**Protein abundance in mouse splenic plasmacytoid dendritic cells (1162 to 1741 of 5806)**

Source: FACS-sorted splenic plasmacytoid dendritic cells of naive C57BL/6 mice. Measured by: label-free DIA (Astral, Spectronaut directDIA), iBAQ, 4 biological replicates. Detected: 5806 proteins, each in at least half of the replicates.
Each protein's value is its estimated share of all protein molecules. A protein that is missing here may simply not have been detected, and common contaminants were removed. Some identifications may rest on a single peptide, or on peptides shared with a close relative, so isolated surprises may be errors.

| gene | protein id | share (ppm) |
| --- | --- | --- |
| Isoc2a | P85094 | 110 |
| Mthfd1l | Q3V3R1 | 110 |
| Hsd17b11 | Q9EQ06 | 110 |
| Dynll1 | P63168 | 110 |
| Dad1 | P61804 | 110 |
| Eml4 | Q3UMY5 | 110 |
| Chp1 | P61022 | 110 |
| Erlin2 | Q8BFZ9 | 110 |
| Cwc15 | Q9JHS9 | 110 |
| Cyfip1 | Q7TMB8 | 110 |
| Srp54 | P14576 | 110 |
| Mapk3 | Q63844 | 110 |
| Rcn2 | Q8BP92 | 110 |
| Hcfc1 | Q61191 | 110 |
| Nudt5 | Q9JKX6 | 110 |
| Ppp1cb | P62141 | 110 |
| Slc25a1 | Q8JZU2 | 110 |
| Rnmt | Q9D0L8 | 110 |
| Znf593 | Q9DB42 | 110 |
| Map4 | P27546 | 110 |
| Cryl1 | Q99KP3 | 110 |
| Rab8b | P61028 | 110 |
| Pld3 | O35405 | 110 |
| Pfkl | P12382 | 110 |
| Pdia5 | Q921X9 | 110 |
| Emc8 | O70378 | 110 |
| Cox6c | Q9CPQ1 | 110 |
| Dbt | P53395 | 110 |
| Prps2 | Q9CS42 | 110 |
| Myo1g | Q5SUA5 | 110 |
| Spag9 | Q58A65 | 110 |
| Oat | P29758 | 110 |
| Psmd1 | Q3TXS7 | 110 |
| Naxe | Q8K4Z3 | 100 |
| P01631 | P01631 | 100 |
| Plin3 | Q9DBG5 | 100 |
| Psmd4 | O35226 | 100 |
| Rpa3 | Q9CQ71 | 100 |
| Bri3bp | Q8BXV2 | 100 |
| Mpdu1 | Q9R0Q9 | 100 |
| Ppp1r8 | Q8R3G1 | 100 |
| Acot1 | O55137 | 100 |
| Dhrs4 | Q99LB2 | 100 |
| Adrm1 | Q9JKV1 | 100 |
| Abcf1 | Q6P542 | 100 |
| Acot7 | Q91V12 | 100 |
| Ccdc12 | Q8R344 | 100 |
| Nxf1 | Q99JX7 | 100 |
| Ndufs8 | Q8K3J1 | 100 |
| Letm1 | Q9Z2I0 | 100 |
| Epx | P49290 | 100 |
| Ddx23 | D3Z0M9 | 100 |
| Atp1b1 | P14094 | 100 |
| Pgp | Q8CHP8 | 100 |
| Unc93b1 | Q8VCW4 | 100 |
| Ubxn1 | Q922Y1 | 100 |
| Tsr2 | Q8C8T8 | 100 |
| Ddx46 | Q569Z5 | 100 |
| Ifi204 | P0DOV2 | 100 |
| Tcof1 | O08784 | 100 |
| Slc25a24 | Q8BMD8 | 100 |
| Sgpl1 | Q8R0X7 | 100 |
| Cdipt | Q8VDP6 | 100 |
| Snx6 | Q6P8X1 | 100 |
| Nup210 | Q9QY81 | 100 |
| Map1lc3b | Q9CQV6 | 100 |
| Creld2 | Q9CYA0 | 100 |
| Adprs | Q8CG72 | 100 |
| Vps4b | P46467 | 100 |
| Rsl1d1 | Q8BVY0 | 100 |
| Sdf2l1 | Q9ESP1 | 100 |
| Chd4 | Q6PDQ2 | 100 |
| Stoml2 | Q99JB2 | 100 |
| Rnpep | Q8VCT3 | 100 |
| Rab33b | O35963 | 100 |
| Prpf31 | Q8CCF0 | 100 |
| Prpf40a | Q9R1C7 | 100 |
| Ndufa9 | Q9DC69 | 100 |
| Clta | O08585 | 100 |
| Ethe1 | Q9DCM0 | 100 |
| Zmpste24 | Q80W54 | 100 |
| Ccdc124 | Q9D8X2 | 100 |
| Nek7 | Q9ES74 | 100 |
| Smndc1 | Q8BGT7 | 100 |
| Ppie | Q9QZH3 | 100 |
| Git2 | Q9JLQ2 | 100 |
| Ndufv1 | Q91YT0 | 100 |
| Tomm20 | Q9DCC8 | 100 |
| Ik | Q9Z1M8 | 100 |
| Arhgap45 | Q3TBD2 | 100 |
| Lrch1 | P62046 | 100 |
| Vps26b | Q8C0E2 | 99 |
| Ap2m1 | P84091 | 99 |
| Stat3 | P42227 | 99 |
| Trappc3 | O55013 | 99 |
| Casp1 | P29452 | 99 |
| Rab5b | P61021 | 99 |
| Aif1 | O70200 | 99 |
| Nsun2 | Q1HFZ0 | 99 |
| Fam3c | Q91VU0 | 99 |
| Pccb | Q99MN9 | 98 |
| Pin4 | Q9CWW6 | 98 |
| Map2k1 | P31938 | 98 |
| Psmb7 | P70195 | 98 |
| Ranbp3 | Q9CT10 | 98 |
| Tiprl | Q8BH58 | 98 |
| Coro2a | Q8C0P5 | 98 |
| Pmpcb | Q9CXT8 | 97 |
| Myo1c | Q9WTI7 | 97 |
| Rbm17 | Q8JZX4 | 97 |
| Hexb | P20060 | 97 |
| Pym1 | Q8CHP5 | 97 |
| Rab35 | Q6PHN9 | 97 |
| Nipsnap2 | O55126 | 97 |
| Aco1 | P28271 | 97 |
| Serpinh1 | P19324 | 97 |
| Hnrnph2 | P70333 | 96 |
| Casp8 | O89110 | 96 |
| Ndufb7 | Q9CR61 | 96 |
| Dnajb1 | Q9QYJ3 | 96 |
| Pls3 | Q99K51 | 96 |
| Apmap | Q9D7N9 | 96 |
| Kif5b | Q61768 | 96 |
| Pgm2 | Q7TSV4 | 96 |
| Scpep1 | Q920A5 | 96 |
| Acsl1 | P41216 | 96 |
| Copg1 | Q9QZE5 | 96 |
| Supt5h | O55201 | 96 |
| Ifi203 | O35368 | 95 |
| Sec24c | G3X972 | 95 |
| Haao | Q78JT3 | 95 |
| Atp5mg | Q9CPQ8 | 95 |
| Mta2 | Q9R190 | 95 |
| Ufd1 | P70362 | 95 |
| Atl3 | Q91YH5 | 95 |
| Gas7 | Q60780 | 94 |
| Clec10a | P49300 | 94 |
| Pcyt1a | P49586 | 94 |
| Mthfd1 | Q922D8 | 94 |
| Cox5b | P19536 | 94 |
| Jpt2 | Q6PGH2 | 94 |
| Glb1 | P23780 | 93 |
| Ap1g1 | P22892 | 93 |
| Acss1 | Q99NB1 | 93 |
| Bles03 | Q8VD62 | 93 |
| Apool | Q78IK4 | 93 |
| Glg1 | Q61543 | 93 |
| Btf3 | Q64152 | 93 |
| Sart3 | Q9JLI8 | 93 |
| Pck2 | Q8BH04 | 93 |
| Ndufb5 | Q9CQH3 | 93 |
| Syngr2 | O55101 | 92 |
| Dnm1l | Q8K1M6 | 92 |
| Vamp3 | P63024 | 92 |
| Tecr | Q9CY27 | 92 |
| H2-Q7 | P14429 | 92 |
| Stk3 | Q9JI10 | 92 |
| Oxsr1 | Q6P9R2 | 92 |
| Fkbp5 | Q64378 | 92 |
| Gtf2f2 | Q8R0A0 | 92 |
| Adprh | P54923 | 92 |
| Gnb1 | P62874 | 92 |
| Arfip1 | G5E8V9 | 92 |
| Pon3 | Q62087 | 92 |
| Impa2 | Q91UZ5 | 91 |
| Kpna4 | O35343 | 91 |
| Ctsa | P16675 | 91 |
| Mri1 | Q9CQT1 | 91 |
| Asah1 | Q9WV54 | 91 |
| Ikzf1 | Q03267 | 91 |
| Cpox | P36552 | 91 |
| Tars1 | Q9D0R2 | 91 |
| Rcsd1 | Q3UZA1 | 91 |
| Arl3 | Q9WUL7 | 90 |
| Nt5c3a | Q9D020 | 90 |
| Pitpnb | P53811 | 90 |
| Ccdc134 | Q8C7V8 | 90 |
| Caprin1 | Q60865 | 90 |
| Lsm14a | Q8K2F8 | 90 |
| Lamtor2 | Q9JHS3 | 90 |
| Calhm2 | Q8VEC4 | 90 |
| Sra1 | Q80VJ2 | 90 |
| Scp2 | P32020 | 89 |
| Ube2z | Q3UE37 | 89 |
| Prpf38a | Q4FK66 | 89 |
| Ehd4 | Q9EQP2 | 89 |
| Dctn3 | Q9Z0Y1 | 89 |
| Ifi211 | P0DOV1 | 89 |
| Nudt2 | P56380 | 89 |
| Rab3d | P35276 | 89 |
| Apip | Q9WVQ5 | 89 |
| Atp6v1d | P57746 | 89 |
| Ostc | Q78XF5 | 88 |
| Ppm1g | Q61074 | 88 |
| Ide | Q9JHR7 | 88 |
| Mars1 | Q68FL6 | 88 |
| Pgm1 | Q9D0F9 | 88 |
| Xrn2 | Q9DBR1 | 88 |
| Gmps | Q3THK7 | 88 |
| Gtpbp4 | Q99ME9 | 88 |
| Lsm6 | P62313 | 88 |
| Mob4 | Q6PEB6 | 88 |
| Pfdn1 | Q9CWM4 | 88 |
| Abi3 | Q8BYZ1 | 87 |
| Wdr5 | P61965 | 87 |
| Ttc38 | A3KMP2 | 87 |
| Stt3b | Q3TDQ1 | 87 |
| Tbcb | Q9D1E6 | 87 |
| Bid | P70444 | 87 |
| Lamp2 | P17047 | 87 |
| Cetn2 | Q9R1K9 | 87 |
| Ppp6c | Q9CQR6 | 87 |
| Rer1 | Q9CQU3 | 87 |
| Wbp2 | P97765 | 86 |
| Sart1 | Q9Z315 | 86 |
| Pfkp | Q9WUA3 | 86 |
| Nup62 | Q63850 | 86 |
| Cd48 | P18181 | 86 |
| Inpp5b | Q8K337 | 86 |
| Asrgl1 | Q8C0M9 | 86 |
| Pip4k2b | Q80XI4 | 85 |
| Ptgr2 | Q8VDQ1 | 85 |
| Preb | Q9WUQ2 | 85 |
| Myg1 | Q9JK81 | 85 |
| Arg1 | Q61176 | 85 |
| Rela | Q04207 | 85 |
| Ada | P03958 | 85 |
| Rpa1 | Q8VEE4 | 85 |
| RtcA | Q9D7H3 | 85 |
| Eif5b | Q05D44 | 85 |
| Exosc6 | Q8BTW3 | 85 |
| Dpf2 | Q61103 | 85 |
| Timm50 | Q9D880 | 84 |
| Cfdp1 | O88271 | 84 |
| Hdgfl2 | Q3UMU9 | 84 |
| U2af1l4 | Q8BGJ9 | 84 |
| Lman1 | Q9D0F3 | 84 |
| Uba3 | Q8C878 | 84 |
| Sh3glb1 | Q9JK48 | 84 |
| Psph | Q99LS3 | 84 |
| Ephx1 | Q9D379 | 84 |
| Gart | Q64737 | 84 |
| Pgrmc1 | O55022 | 84 |
| Spg21 | Q9CQC8 | 84 |
| Acadvl | P50544 | 84 |
| Srprb | P47758 | 84 |
| Stat5b | P42232 | 84 |
| Plaa | P27612 | 83 |
| Rassf2 | Q8BMS9 | 83 |
| Trp53i11 | Q4QQM4 | 83 |
| Gps1 | Q99LD4 | 83 |
| Ly6d | P35459 | 83 |
| Polr2d | Q9D7M8 | 83 |
| Nop16 | Q9CPT5 | 83 |
| Q3TQI7 | Q3TQI7 | 82 |
| Nasp | Q99MD9 | 82 |
| Igbp1 | Q61249 | 82 |
| Ankrd44 | B2RXR6 | 82 |
| Ppm1h | Q3UYC0 | 82 |
| Ctps2 | P70303 | 82 |
| Syf2 | Q9D198 | 82 |
| Gstm1 | P10649 | 82 |
| Csnk2b | P67871 | 82 |
| Smarce1 | O54941 | 82 |
| Camk2d | Q6PHZ2 | 82 |
| Prkca | P20444 | 82 |
| Ppp2r2a | Q6P1F6 | 82 |
| Skic8 | Q9ERF3 | 82 |
| Sacm1l | Q9EP69 | 81 |
| Sptan1 | P16546 | 81 |
| Upf1 | Q9EPU0 | 81 |
| Nfkb1 | P25799 | 81 |
| Ppil1 | Q9D0W5 | 81 |
| Slc25a20 | Q9Z2Z6 | 81 |
| Aars1 | Q8BGQ7 | 81 |
| Mix23 | Q8R3Q6 | 81 |
| Abhd14b | Q8VCR7 | 81 |
| Slc44a2 | Q8BY89 | 81 |
| Sgta | Q8BJU0 | 81 |
| Bag1 | Q60739 | 81 |
| Lmna | P48678 | 81 |
| Vamp8 | O70404 | 81 |
| Nfyc | P70353 | 80 |
| Lactb2 | Q99KR3 | 80 |
| Ap3b1 | Q9Z1T1 | 80 |
| Dffa | O54786 | 80 |
| Eif4g1 | Q6NZJ6 | 80 |
| Tollip | Q9QZ06 | 80 |
| Lonp1 | Q8CGK3 | 80 |
| Prpsap1 | Q9D0M1 | 80 |
| Npepl1 | Q6NSR8 | 80 |
| Pts | Q9R1Z7 | 80 |
| Smu1 | Q3UKJ7 | 80 |
| Fgr | P14234 | 80 |
| Bcas2 | Q9D287 | 80 |
| Yy1 | Q00899 | 80 |
| S100a6 | P14069 | 80 |
| Nckap1l | Q8K1X4 | 80 |
| Samm50 | Q8BGH2 | 80 |
| Scfd1 | Q8BRF7 | 79 |
| Smarcb1 | Q9Z0H3 | 79 |
| Kgd4 | Q9CQX8 | 79 |
| Efhd1 | Q9D4J1 | 79 |
| Pds5b | Q4VA53 | 79 |
| Ppp6r1 | Q7TSI3 | 79 |
| Ly86 | O88188 | 79 |
| Gsdma | Q9EST1 | 79 |
| Dhrs1 | Q99L04 | 79 |
| Hsdl2 | Q2TPA8 | 78 |
| Brk1 | Q91VR8 | 78 |
| Dhcr7 | O88455 | 78 |
| Tomm40 | Q9QYA2 | 78 |
| Ap3s1 | Q9DCR2 | 78 |
| Ccar2 | Q8VDP4 | 78 |
| Prpf38b | Q80SY5 | 78 |
| Etfdh | Q921G7 | 78 |
| Ctrb1 | Q9CR35 | 78 |
| Ppih | Q9D868 | 78 |
| Rabgap1l | A6H6A9 | 78 |
| Dguok | Q9QX60 | 78 |
| Tomm70 | Q9CZW5 | 78 |
| Cab39 | Q06138 | 78 |
| Camp | P51437 | 78 |
| Ppil4 | Q9CXG3 | 77 |
| Rel | P15307 | 77 |
| Nmi | O35309 | 77 |
| Carhsp1 | Q9CR86 | 77 |
| S100a10 | P08207 | 77 |
| Mycbp | Q9EQS3 | 77 |
| Tmco1 | Q921L3 | 77 |
| Sh3gl1 | Q62419 | 77 |
| Iars1 | Q8BU30 | 77 |
| Ppp1r14b | Q62084 | 77 |
| Gsdmd | Q9D8T2 | 76 |
| Kcnab2 | P62482 | 76 |
| Cd47 | Q61735 | 76 |
| Sptbn1 | Q62261 | 76 |
| Poldip3 | Q8BG81 | 76 |
| Safb | D3YXK2 | 76 |
| Cmah | Q61419 | 76 |
| Gfus | P23591 | 76 |
| Atxn2l | Q7TQH0 | 76 |
| Serpinb6 | Q60854 | 75 |
| Scly | Q9JLI6 | 75 |
| Slc3a2 | P10852 | 75 |
| Cyfip2 | Q5SQX6 | 75 |
| Bpnt1 | Q9Z0S1 | 75 |
| Mvd | Q99JF5 | 75 |
| Rheb | Q921J2 | 75 |
| Pir | Q9D711 | 74 |
| Tsnax | Q9QZE7 | 74 |
| Nudt14 | Q9D142 | 74 |
| Ddx19a | Q61655 | 74 |
| Isyna1 | Q9JHU9 | 74 |
| Dap | Q91XC8 | 74 |
| Gatd1 | Q8BFQ8 | 74 |
| Mrps25 | Q9D125 | 74 |
| Rangap1 | P46061 | 74 |
| Fmnl2 | A2APV2 | 74 |
| Spag7 | Q7TNE3 | 74 |
| Mpc2 | Q9D023 | 74 |
| Arl1 | P61211 | 74 |
| Emd | O08579 | 74 |
| Trappc5 | Q9CQA1 | 73 |
| Naa15 | Q80UM3 | 73 |
| Hpf1 | Q8CFE2 | 73 |
| Hddc2 | Q3SXD3 | 73 |
| Sec23a | Q01405 | 73 |
| Gabpa | Q00422 | 73 |
| Stard5 | Q9EPQ7 | 73 |
| Emc2 | Q9CRD2 | 73 |
| Cyb561a3 | Q6P1H1 | 73 |
| Hexa | P29416 | 73 |
| Akr7a2 | Q8CG76 | 73 |
| S100a8 | P27005 | 73 |
| Tmem109 | Q3UBX0 | 73 |
| Gnpda1 | O88958 | 73 |
| Eml2 | Q7TNG5 | 73 |
| Gtf2b | P62915 | 73 |
| Cdkn1b | P46414 | 73 |
| Snx1 | Q9WV80 | 73 |
| Npm3 | Q9CPP0 | 73 |
| Grk2 | Q99MK8 | 72 |
| Qars1 | Q8BML9 | 72 |
| Nploc4 | P60670 | 72 |
| Vac14 | Q80WQ2 | 72 |
| Ehd1 | Q9WVK4 | 72 |
| Lrpprc | Q6PB66 | 72 |
| Hvcn1 | Q3U2S8 | 72 |
| Ptgr1 | Q91YR9 | 72 |
| Dnajc13 | G3X922 | 72 |
| Ppp1r18 | Q8BQ30 | 71 |
| Drg2 | Q9QXB9 | 71 |
| Nrf1 | Q9WU00 | 71 |
| Bola2 | Q8BGS2 | 71 |
| Stk26 | Q99JT2 | 71 |
| Por | P37040 | 71 |
| Gls | D3Z7P3 | 71 |
| Sec62 | Q8BU14 | 70 |
| Ddx42 | Q810A7 | 70 |
| Ifi35 | Q9D8C4 | 70 |
| Rnf114 | Q9ET26 | 70 |
| Ankrd13a | Q80UP5 | 70 |
| Pgm3 | Q9CYR6 | 70 |
| Rbm22 | Q8BHS3 | 70 |
| Irgm1 | Q60766 | 70 |
| Cltb | Q6IRU5 | 70 |
| Ttll12 | Q3UDE2 | 69 |
| Themis2 | Q91YX0 | 69 |
| Smap | Q9R0P4 | 69 |
| Ncald | Q91X97 | 69 |
| Twf1 | Q91YR1 | 69 |
| Chmp3 | Q9CQ10 | 69 |
| Swap70 | Q6A028 | 69 |
| Map4k1 | P70218 | 69 |
| Prkra | Q9WTX2 | 69 |
| Ogfr | Q99PG2 | 69 |
| Ndufa11 | Q9D8B4 | 69 |
| Pcca | Q91ZA3 | 69 |
| Usp39 | Q3TIX9 | 69 |
| Ctnnbl1 | Q9CWL8 | 68 |
| Chmp2b | Q8BJF9 | 68 |
| Ppp5c | Q60676 | 68 |
| Acsl5 | Q8JZR0 | 68 |
| Pkn1 | P70268 | 68 |
| Ppp1r9b | Q6R891 | 68 |
| Smchd1 | Q6P5D8 | 68 |
| Osbp | Q3B7Z2 | 68 |
| Ubl5 | Q9EPV8 | 68 |
| Grap2 | O89100 | 68 |
| Hmg20a | Q9DC33 | 68 |
| Timm44 | O35857 | 68 |
| Uqcr10 | Q8R1I1 | 68 |
| Thumpd3 | P97770 | 68 |
| Baz1b | Q9Z277 | 68 |
| Fam98b | Q80VD1 | 68 |
| Morf4l1 | P60762 | 67 |
| Nsdhl | Q9R1J0 | 67 |
| Rbx1 | P62878 | 67 |
| Flii | Q9JJ28 | 67 |
| Fasn | P19096 | 67 |
| Tnfaip8 | Q921Z5 | 67 |
| Lactb | Q9EP89 | 67 |
| Gimap1 | P70224 | 67 |
| Hebp1 | Q9R257 | 67 |
| Gne | Q91WG8 | 67 |
| Fgd2 | Q8BY35 | 67 |
| Acp6 | Q8BP40 | 67 |
| Gars1 | Q9CZD3 | 67 |
| Afg2a | Q3UMC0 | 67 |
| Ppp1r2 | Q9DCL8 | 67 |
| Wdr82 | Q8BFQ4 | 67 |
| Ddrgk1 | Q80WW9 | 66 |
| Epb41l2 | O70318 | 66 |
| Selenos | Q9BCZ4 | 66 |
| Rbbp7 | Q60973 | 66 |
| Washc1 | Q8VDD8 | 66 |
| Wbp11 | Q923D5 | 66 |
| Nolc1 | E9Q5C9 | 66 |
| Ipo5 | Q8BKC5 | 66 |
| Prrc1 | Q3UPH1 | 66 |
| Stk10 | O55098 | 66 |
| Pgrmc2 | Q80UU9 | 66 |
| Sec13 | Q9D1M0 | 66 |
| Atp6v1c1 | Q9Z1G3 | 65 |
| Crip2 | Q9DCT8 | 65 |
| Cnpy4 | Q8BQ47 | 65 |
| Ckap4 | Q8BMK4 | 65 |
| Ssu72 | Q9CY97 | 65 |
| Arhgap27 | A2AB59 | 65 |
| Nup93 | Q8BJ71 | 65 |
| Tfeb | Q9R210 | 65 |
| Polr2b | Q8CFI7 | 65 |
| Tmsb10 | Q6ZWY8 | 65 |
| Nub1 | P54729 | 65 |
| Alg2 | Q9DBE8 | 65 |
| Faf2 | Q3TDN2 | 65 |
| Drg1 | P32233 | 65 |
| Rabep2 | Q91WG2 | 65 |
| Clpp | O88696 | 65 |
| Gmpr2 | Q99L27 | 65 |
| Riox2 | Q8CD15 | 65 |
| Mtrex | Q9CZU3 | 65 |
| Stat2 | Q9WVL2 | 65 |
| Trmt2a | Q8BNV1 | 64 |
| Polr2c | P97760 | 64 |
| Pik3r1 | P26450 | 64 |
| Exosc5 | Q9CRA8 | 64 |
| Ppt1 | O88531 | 64 |
| Gmppa | Q922H4 | 64 |
| Tm9sf2 | P58021 | 64 |
| Plekho2 | Q8K124 | 64 |
| Arpc1a | Q9R0Q6 | 64 |
| Map7d1 | A2AJI0 | 64 |
| Prpf4 | Q9DAW6 | 64 |
| Ahcyl2 | Q68FL4 | 64 |
| Vti1b | O88384 | 64 |
| Ptp4a2 | O70274 | 64 |
| Cdk11b | P24788 | 64 |
| Rps19bp1 | Q8C6B9 | 63 |
| Commd2 | Q8BXC6 | 63 |
| Ebna1bp2 | Q9D903 | 63 |
| Bcl7b | Q921K9 | 63 |
| Umps | P13439 | 63 |
| Ca1 | P13634 | 63 |
| Mcm3 | P25206 | 63 |
| Card11 | Q8CIS0 | 63 |
| Pnlip | Q6P8U6 | 63 |
| Clns1a | Q61189 | 63 |
| Acy1 | Q99JW2 | 63 |
| H2bc21 | Q64524 | 63 |
| Abhd12 | Q99LR1 | 63 |
| Reep5 | Q60870 | 63 |
| Slc25a22 | Q9D6M3 | 63 |
| Rnaseh2b | Q80ZV0 | 63 |
| Ubqln2 | Q9QZM0 | 63 |
| Srp19 | Q9D7A6 | 62 |
| Ap3d1 | O54774 | 62 |
| Flnb | Q80X90 | 62 |
| Psat1 | Q99K85 | 62 |
| Tmem221 | Q8K071 | 62 |
| Fnta | Q61239 | 62 |
| Rab4b | Q91ZR1 | 62 |
| Eny2 | Q9JIX0 | 62 |
| Polr2a | P08775 | 62 |
| Lrpap1 | P55302 | 62 |
| Emc1 | Q8C7X2 | 62 |
| Llph | Q9D945 | 62 |
| Uqcrh | P99028 | 62 |
| Rab27a | Q9ERI2 | 62 |
| Alg5 | Q9DB25 | 62 |
| Hsdl1 | Q8BTX9 | 62 |
| Mob3a | Q8BSU7 | 62 |
| Picalm | Q7M6Y3 | 62 |
| Tmx1 | Q8VBT0 | 62 |
| Plrg1 | Q922V4 | 61 |
| Banf1 | O54962 | 61 |
| Gnl1 | P36916 | 61 |
| Gna13 | P27601 | 61 |
| Pds5a | Q6A026 | 61 |
| Plp2 | Q9R1Q7 | 61 |
| Pycr3 | Q9DCC4 | 61 |
| Xpnpep1 | Q6P1B1 | 61 |
| Acap1 | Q8K2H4 | 61 |
| Elane | Q3UP87 | 61 |
| Rbmxl1 | Q91VM5 | 61 |
| Tm9sf3 | Q9ET30 | 61 |
| Pfas | Q5SUR0 | 61 |
| Tmed4 | Q8R1V4 | 61 |
| Tpk1 | Q9R0M5 | 61 |
| Tbp | P29037 | 61 |
| Aacs | Q9D2R0 | 61 |
| Nat2 | P50295 | 61 |
| Q8K039 | Q8K039 | 61 |
| Larp1 | Q6ZQ58 | 61 |
| Psmf1 | Q8BHL8 | 61 |
| Hdhd2 | Q3UGR5 | 61 |
| Ufl1 | Q8CCJ3 | 61 |
| Acot13 | Q9CQR4 | 61 |
| Cdc73 | Q8JZM7 | 60 |
| Chlsn | Q9CXL3 | 60 |
| G3bp2 | P97379 | 60 |
| Ttr | P07309 | 60 |
| Fam32a | Q9CR80 | 60 |
| Rftn1 | Q6A0D4 | 60 |
| Nol7 | Q9D7Z3 | 60 |
| Tlr9 | Q9EQU3 | 60 |
| Acp5 | Q05117 | 60 |
| Tagln3 | Q9R1Q8 | 60 |
| Dynll2 | Q9D0M5 | 60 |
| Adi1 | Q99JT9 | 60 |
| Zranb2 | Q9R020 | 60 |
| Smarca2 | Q6DIC0 | 60 |
| Aimp2 | Q8R010 | 60 |
| Surf6 | P70279 | 59 |
| Cstf1 | Q99LC2 | 59 |
| Gns | Q8BFR4 | 59 |
| Dpp4 | P28843 | 59 |
| Hibch | Q8QZS1 | 59 |
| Agk | Q9ESW4 | 59 |